## LOC107922788 – 60S ribosomal protein L23 in Gossypium hirsutum

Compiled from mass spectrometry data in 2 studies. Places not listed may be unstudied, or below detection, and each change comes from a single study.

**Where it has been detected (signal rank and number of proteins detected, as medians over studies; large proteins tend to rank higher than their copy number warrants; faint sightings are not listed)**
- mature pollen: rank 110 of 4400 (1 study)
- pollen, uninucleate microspore stage: rank 130 of 4400 (1 study)
- pollen, binucleate microspore stage: rank 140 of 4500 (1 study)
- anther: rank 170 of 3100 (1 study)
- leaf: rank 170 of 3000 (1 study)
- pollen: rank 410 of 810 (1 study)